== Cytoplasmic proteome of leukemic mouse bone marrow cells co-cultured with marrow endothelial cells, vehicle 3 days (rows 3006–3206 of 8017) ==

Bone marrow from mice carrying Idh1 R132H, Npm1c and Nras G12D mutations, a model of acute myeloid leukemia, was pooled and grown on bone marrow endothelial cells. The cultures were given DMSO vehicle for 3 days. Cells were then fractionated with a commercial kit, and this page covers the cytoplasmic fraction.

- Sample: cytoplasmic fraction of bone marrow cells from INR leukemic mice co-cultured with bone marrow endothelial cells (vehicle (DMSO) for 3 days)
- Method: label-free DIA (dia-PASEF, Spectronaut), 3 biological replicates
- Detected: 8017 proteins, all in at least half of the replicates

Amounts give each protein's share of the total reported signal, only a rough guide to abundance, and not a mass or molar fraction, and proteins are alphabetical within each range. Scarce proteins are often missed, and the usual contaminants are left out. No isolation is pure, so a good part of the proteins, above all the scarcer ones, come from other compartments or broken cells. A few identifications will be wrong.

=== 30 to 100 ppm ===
- Aff3, AF4/FMR2 family member 3  annotated in: nucleus
- Aldh1l2, Mitochondrial 10-formyltetrahydrofolate dehydrogenase  annotated in: mitochondrion
- Baz1a, Bromodomain adjacent to zinc finger domain protein 1A  annotated in: nucleus
- Ccdc93, Coiled-coil domain-containing protein 93  annotated in: early endosome
- Cdk13, Cyclin-dependent kinase 13  annotated in: nucleus
- Cert1, Ceramide transfer protein  annotated in: cytoplasm and Golgi
- Chkb, Choline/ethanolamine kinase
- Cit, Citron Rho-interacting kinase  annotated in: cytoplasm
- Cks1b, Cyclin-dependent kinases regulatory subunit 1
- Crot, Peroxisomal carnitine O-octanoyltransferase  annotated in: peroxisome
- Csad, Cysteine sulfinic acid decarboxylase
- Dnajc10, DnaJ homolog subfamily C member 10  annotated in: endoplasmic reticulum
- Fam91a1, Protein FAM91A1  annotated in: Golgi and cytoplasmic vesicle
- Gabarap, Gamma-aminobutyric acid receptor-associated protein  annotated in: cytoplasmic vesicle and autophagosome membrane
- Gatd3, Glutamine amidotransferase-like class 1 domain-containing protein 3, mitochondrial  annotated in: mitochondrion
- Lpxn, Leupaxin  annotated in: cytoplasm and cell junction
- Lrmda, Leucine-rich melanocyte differentiation-associated protein
- Mcrip1, Mapk-regulated corepressor-interacting protein 1  annotated in: nucleus and cytoplasm
- Mepce, 7SK snRNA methylphosphate capping enzyme  annotated in: nucleus
- Mta3, Metastasis-associated protein MTA3  annotated in: nucleus and cytoplasm
- Myof, Myoferlin  annotated in: cell membrane and nucleus
- Nras, GTPase NRas  annotated in: cell membrane and Golgi
- Nsdhl, Sterol-4-alpha-carboxylate 3-dehydrogenase, decarboxylating  annotated in: endoplasmic reticulum and lipid droplet
- Paxbp1, PAX3- and PAX7-binding protein 1  annotated in: nucleus
- Pcmtd1, Protein-L-isoaspartate O-methyltransferase domain-containing protein 1  annotated in: cytoplasm and membrane
- Pdpk1, 3-phosphoinositide-dependent protein kinase 1  annotated in: cytoplasm and nucleus
- Ppa2, Inorganic pyrophosphatase 2, mitochondrial  annotated in: mitochondrion
- Rabep1, Rab GTPase-binding effector protein 1  annotated in: cytoplasm and early endosome
- Ralgapa1, Ral GTPase-activating protein subunit alpha-1  annotated in: cytoplasm and nucleus
- Rbm15, RNA-binding protein 15  annotated in: nucleus and nucleoplasm
- Rnf141, RING finger protein 141  annotated in: membrane
- Rpap2, Putative RNA polymerase II subunit B1 CTD phosphatase Rpap2  annotated in: cytoplasm and nucleus
- Samd9l, Sterile alpha motif domain-containing protein 9-like  annotated in: early endosome and mitochondrion
- Sike1, Suppressor of IKBKE 1  annotated in: cytoplasm
- Tars3, Threonine--tRNA ligase 2, cytoplasmic  annotated in: cytoplasm and nucleus
- Tbcc, Tubulin-specific chaperone C  annotated in: cytoplasm
- Thtpa, Thiamine-triphosphatase  annotated in: cytoplasm
- Trim56, E3 ubiquitin-protein ligase TRIM56  annotated in: cytoplasm
- Ube2b, Ubiquitin-conjugating enzyme E2 B  annotated in: cell membrane and nucleus
- Uimc1, BRCA1-A complex subunit RAP80  annotated in: nucleus
- Washc5, WASH complex subunit 5  annotated in: cytoplasm and cytosol

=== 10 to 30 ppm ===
- Abi2, Abl interactor 2  annotated in: cell projection and lamellipodium
- Agap2, Arf-GAP with GTPase, ANK repeat and PH domain-containing protein 2  annotated in: cytoplasm and nucleus
- Ak1, Adenylate kinase isoenzyme 1  annotated in: cytoplasm
- Alox5, Polyunsaturated fatty acid 5-lipoxygenase  annotated in: cytoplasm and nucleus
- Ampd3, AMP deaminase 3
- Anapc7, Anaphase-promoting complex subunit 7  annotated in: cytoplasm and cytoskeleton
- Ankrd28, Serine/threonine-protein phosphatase 6 regulatory ankyrin repeat subunit A  annotated in: nucleus and nucleoplasm
- Ap1s2, AP-1 complex subunit sigma-2  annotated in: Golgi and cytoplasmic vesicle membrane
- Apobr, Apolipoprotein B receptor  annotated in: cell membrane
- As3mt, Arsenite methyltransferase  annotated in: cytoplasm and cytosol
- Aspm, Abnormal spindle-like microcephaly-associated protein homolog  annotated in: cytoplasm and cytoskeleton
- Atad2, ATPase family AAA domain-containing protein 2  annotated in: nucleus
- Atad5, ATPase family AAA domain-containing protein 5  annotated in: nucleus
- Atf1, Cyclic AMP-dependent transcription factor ATF-1  annotated in: nucleus
- Atg12, Ubiquitin-like protein ATG12  annotated in: cytoplasm and preautophagosomal structure membrane
- Atg5, Autophagy protein 5  annotated in: cytoplasm and preautophagosomal structure membrane
- Atp13a3, Polyamine-transporting ATPase 13A3  annotated in: recycling endosome membrane and early endosome membrane
- Aurkb, Aurora kinase B  annotated in: nucleus and chromosome
- Aven, Cell death regulator Aven  annotated in: endomembrane system
- Bacc1, BPTF-associated chromatin complex component 1  annotated in: nucleus
- Bloc1s3, Biogenesis of lysosome-related organelles complex 1 subunit 3  annotated in: cytoplasm
- Bloc1s5, Biogenesis of lysosome-related organelles complex 1 subunit 5
- Braf, Serine/threonine-protein kinase B-raf  annotated in: nucleus and cytoplasm
- Brd4, Bromodomain-containing protein 4  annotated in: nucleus and chromosome
- Cacul1, CDK2-associated and cullin domain-containing protein 1
- Casp9, Caspase-9
- Cc2d1a, Coiled-coil and C2 domain-containing protein 1A  annotated in: cytoplasm and nucleus
- Ccdc18, Coiled-coil domain-containing protein 18  annotated in: cytoplasm and cytoskeleton
- Cd48, CD48 antigen  annotated in: cell membrane and membrane raft
- Cdk5rap3, CDK5 regulatory subunit-associated protein 3  annotated in: endoplasmic reticulum and cytoplasm
- Cdkn2c, Cyclin-dependent kinase 4 inhibitor C
- Cggbp1, CGG triplet repeat-binding protein 1  annotated in: nucleus
- Chuk, Inhibitor of nuclear factor kappa-B kinase subunit alpha  annotated in: cytoplasm and nucleus
- Commd10, COMM domain-containing protein 10  annotated in: cytoplasm and nucleus
- Commd4, COMM domain-containing protein 4  annotated in: cytoplasm and nucleus
- Cpox, Oxygen-dependent coproporphyrinogen-III oxidase, mitochondrial  annotated in: mitochondrion
- Cstf1, Cleavage stimulation factor subunit 1  annotated in: nucleus
- Dcaf5, DDB1- and CUL4-associated factor 5
- Dctn5, Dynactin subunit 5  annotated in: cytoplasm and cytoskeleton
- Dffa, DNA fragmentation factor subunit alpha  annotated in: cytoplasm
- Dimt1, Dimethyladenosine transferase  annotated in: nucleus and nucleoplasm
- Dipk1a, Divergent protein kinase domain 1A  annotated in: endoplasmic reticulum
- Dnaja4, DnaJ homolog subfamily A member 4  annotated in: membrane
- DSCC1, Sister chromatid cohesion protein DCC1  annotated in: nucleus
- Dysf, Dysferlin  annotated in: cell membrane and sarcolemma
- Ep400, E1A-binding protein p400  annotated in: nucleus
- Ephb4, Ephrin type-B receptor 4  annotated in: cell membrane
- Eps15l1, Epidermal growth factor receptor substrate 15-like 1  annotated in: cell membrane and nucleus
- Fam120c, Constitutive coactivator of PPAR-gamma-like protein 2
- Fibp, Acidic fibroblast growth factor intracellular-binding protein  annotated in: nucleus and endomembrane system
- Fkbp10, Peptidyl-prolyl cis-trans isomerase FKBP10  annotated in: endoplasmic reticulum
- Fuca1, Tissue alpha-L-fucosidase  annotated in: lysosome
- Fuom, Fucose mutarotase
- Gmpr, GMP reductase 1
- Gnl2, Nucleolar GTP-binding protein 2  annotated in: nucleus and nucleolus
- Gnl3l, Guanine nucleotide-binding protein-like 3-like protein  annotated in: nucleus and nucleolus
- Gpatch11, G patch domain-containing protein 11  annotated in: chromosome and centromere
- Gpn1, GPN-loop GTPase 1  annotated in: cytoplasm and nucleus
- Gtf3c5, General transcription factor 3C polypeptide 5  annotated in: nucleus
- Haus4, HAUS augmin-like complex subunit 4  annotated in: cytoplasm and cytoskeleton
- Heatr5b, HEAT repeat-containing protein 5B  annotated in: cytoplasm and perinuclear region
- Heatr6, HEAT repeat-containing protein 6
- Hibch, 3-hydroxyisobutyryl-CoA hydrolase, mitochondrial  annotated in: mitochondrion
- Hjurp, Holliday junction recognition protein  annotated in: nucleus and nucleolus
- Hm13, Signal peptide peptidase  annotated in: endoplasmic reticulum and membrane
- Hmces, Abasic site processing protein HMCES  annotated in: chromosome
- Hoxa10, Homeobox protein Hox-A10  annotated in: nucleus
- Hps3, BLOC-2 complex member HPS3  annotated in: cytoplasm and cytosol
- Ier3ip1, Immediate early response 3-interacting protein 1  annotated in: endoplasmic reticulum
- Ifih1, Interferon-induced helicase C domain-containing protein 1  annotated in: cytoplasm and nucleus
- Inppl1, Phosphatidylinositol 3,4,5-trisphosphate 5-phosphatase 2  annotated in: cytoplasm and cytosol
- Irf2bpl, Probable E3 ubiquitin-protein ligase IRF2BPL  annotated in: nucleus
- Itpk1, Inositol-tetrakisphosphate 1-kinase
- Jak3, Tyrosine-protein kinase JAK3  annotated in: endomembrane system and cytoplasm
- Katnb1, Katanin p80 WD40 repeat-containing subunit B1  annotated in: cytoplasm and cytoskeleton
- Khnyn, Protein KHNYN
- Lima1, LIM domain and actin-binding protein 1  annotated in: cytoplasm and cell junction
- Lmnb1, Lamin-B1  annotated in: nucleus
- Lrrc41, Leucine-rich repeat-containing protein 41
- Malt1, Mucosa-associated lymphoid tissue lymphoma translocation protein 1 homolog  annotated in: cytoplasm and perinuclear region
- Med17, Mediator of RNA polymerase II transcription subunit 17  annotated in: nucleus
- Mettl2, tRNA N(3)-cytidine methyltransferase METTL2  annotated in: cytoplasm
- Mib1, E3 ubiquitin-protein ligase MIB1  annotated in: cytoplasm and cytoskeleton
- Mob2, MOB kinase activator 2  annotated in: nucleus and cytoplasm
- Morc3, MORC family CW-type zinc finger protein 3  annotated in: nucleus and nucleoplasm
- Mroh1, Maestro heat-like repeat-containing protein family member 1  annotated in: lysosome
- Mvb12a, Multivesicular body subunit 12A  annotated in: cytoplasm and cytoskeleton
- Naa16, N-alpha-acetyltransferase 16, NatA auxiliary subunit
- Ncaph2, Condensin-2 complex subunit H2  annotated in: nucleus
- Ndufs3, NADH dehydrogenase [ubiquinone] iron-sulfur protein 3, mitochondrial  annotated in: mitochondrion
- Nfyc, Nuclear transcription factor Y subunit gamma  annotated in: nucleus
- Nmi, N-myc-interactor  annotated in: cytoplasm and nucleus
- Nr2c2ap, Nuclear receptor 2C2-associated protein  annotated in: nucleus
- Nsd2, Histone-lysine N-methyltransferase NSD2  annotated in: nucleus and chromosome
- Nup107, Nuclear pore complex protein Nup107  annotated in: nucleus and nuclear pore complex
- Nup155, Nuclear pore complex protein Nup155  annotated in: nucleus and nuclear pore complex
- Oasl2, 2'-5'-oligoadenylate synthase-like protein 2
- Otud7b, OTU domain-containing protein 7B  annotated in: cytoplasm and nucleus
- Pdcd2, Programmed cell death protein 2  annotated in: nucleus
- Pdlim2, PDZ and LIM domain protein 2  annotated in: cytoplasm and cytoskeleton
- Pfkfb2, 6-phosphofructo-2-kinase/fructose-2,6-bisphosphatase 2
- Phka2, Phosphorylase b kinase regulatory subunit alpha, liver isoform  annotated in: cell membrane
- Pikfyve, 1-phosphatidylinositol 3-phosphate 5-kinase  annotated in: endosome membrane and early endosome membrane
- Pim1, Serine/threonine-protein kinase pim-1  annotated in: cytoplasm and nucleus
- Plod1, Procollagen-lysine,2-oxoglutarate 5-dioxygenase 1  annotated in: rough endoplasmic reticulum membrane
- Pms2, Mismatch repair endonuclease PMS2  annotated in: nucleus
- Ppip5k1, Inositol hexakisphosphate and diphosphoinositol-pentakisphosphate kinase 1  annotated in: cytoplasm and cytosol
- Ppwd1, Peptidylprolyl isomerase domain and WD repeat-containing protein 1  annotated in: nucleus
- Ptpn12, Tyrosine-protein phosphatase non-receptor type 12  annotated in: cytoplasm and cell junction
- Ptpre, Receptor-type tyrosine-protein phosphatase epsilon  annotated in: cell membrane and cytoplasm
- Q3U6N9, UPF0488 protein C8orf33 homolog
- Q5EBG8, Uncharacterized protein C1orf50 homolog
- QNG1, Queuosine 5'-phosphate N-glycosylase/hydrolase
- Rab13, Ras-related protein Rab-13  annotated in: cell membrane and cytoplasmic vesicle membrane
- Rasa2, Ras GTPase-activating protein 2  annotated in: cell membrane
- Rassf5, Ras association domain-containing protein 5  annotated in: cytoplasm and cytoskeleton
- Rb1cc1, RB1-inducible coiled-coil protein 1  annotated in: nucleus and cytoplasm
- Rbm38, RNA-binding protein 38  annotated in: cytoplasm and cytosol
- Rftn1, Raftlin  annotated in: cell membrane and cytoplasm
- Ric1, Guanine nucleotide exchange factor subunit RIC1  annotated in: cytoplasm and cytosol
- Rpn2, Dolichyl-diphosphooligosaccharide--protein glycosyltransferase subunit 2  annotated in: endoplasmic reticulum
- Rpp38, Ribonuclease P protein subunit p38  annotated in: nucleus and nucleolus
- Rps6ka2, Ribosomal protein S6 kinase alpha-2  annotated in: nucleus and cytoplasm
- Rras, Ras-related protein R-Ras  annotated in: cell membrane
- Runx2, Runt-related transcription factor 2  annotated in: nucleus and cytoplasm
- Selenoo, Protein adenylyltransferase SelO, mitochondrial  annotated in: mitochondrion
- Setd1a, Histone-lysine N-methyltransferase SETD1A  annotated in: nucleus and chromosome
- Setd6, N-lysine methyltransferase SETD6  annotated in: nucleus
- Sfr1, Swi5-dependent recombination DNA repair protein 1 homolog  annotated in: nucleus
- Slc1a5, Neutral amino acid transporter B(0)  annotated in: cell membrane and melanosome
- Slc25a4, ADP/ATP translocase 1  annotated in: mitochondrion and membrane
- Slc7a6os, Probable RNA polymerase II nuclear localization protein SLC7A6OS  annotated in: cytoplasm and nucleus
- Smg9, Nonsense-mediated mRNA decay factor SMG9
- Snx10, Sorting nexin-10  annotated in: cytoplasm and endosome membrane
- Spc24, Kinetochore protein Spc24  annotated in: nucleus and chromosome
- Strada, STE20-related kinase adapter protein alpha  annotated in: nucleus and cytoplasm
- Strip1, Striatin-interacting protein 1  annotated in: cytoplasm
- Stt3a, Dolichyl-diphosphooligosaccharide--protein glycosyltransferase subunit STT3A  annotated in: endoplasmic reticulum
- Tab1, TGF-beta-activated kinase 1 and MAP3K7-binding protein 1  annotated in: cytoplasm and cytosol
- Tgm2, Protein-glutamine gamma-glutamyltransferase 2  annotated in: cytoplasm and cytosol
- Tgs1, Trimethylguanosine synthase  annotated in: cytoplasm and nucleus
- Thg1l, Probable tRNA(His) guanylyltransferase  annotated in: cytoplasm and mitochondrion
- Tifa, TRAF-interacting protein with FHA domain-containing protein A  annotated in: cytoplasm
- Tmed5, Transmembrane emp24 domain-containing protein 5  annotated in: endoplasmic reticulum and Golgi
- Tmpo, Lamina-associated polypeptide 2, isoforms alpha/zeta  annotated in: nucleus and chromosome
- Tra2a, Transformer-2 protein homolog alpha  annotated in: nucleus
- Trappc6a, Trafficking protein particle complex subunit 6A  annotated in: Golgi and endoplasmic reticulum
- Ttf2, Transcription termination factor 2  annotated in: cytoplasm and nucleus
- Ttk, Dual specificity protein kinase TTK
- Ubap1, Ubiquitin-associated protein 1  annotated in: cytoplasm and cytosol
- Unc119, Protein unc-119 homolog A  annotated in: cytoplasm and cytoskeleton
- Usp16, Ubiquitin carboxyl-terminal hydrolase 16  annotated in: nucleus and cytoplasm
- Vapa, Vesicle-associated membrane protein-associated protein A  annotated in: endoplasmic reticulum and cell membrane
- Wdr4, tRNA (guanine-N(7)-)-methyltransferase non-catalytic subunit WDR4  annotated in: nucleus and chromosome
- Wdr81, WD repeat-containing protein 81  annotated in: early endosome membrane and late endosome membrane
- Wdtc1, WD and tetratricopeptide repeats protein 1
- Ythdc2, 3'-5' RNA helicase YTHDC2  annotated in: cytoplasm and perinuclear region
- Zfyve19, Abscission/NoCut checkpoint regulator  annotated in: cytoplasm and cytoskeleton
- Zmiz2, Zinc finger MIZ domain-containing protein 2  annotated in: nucleus
- Zng1, Zinc-regulated GTPase metalloprotein activator 1  annotated in: nucleus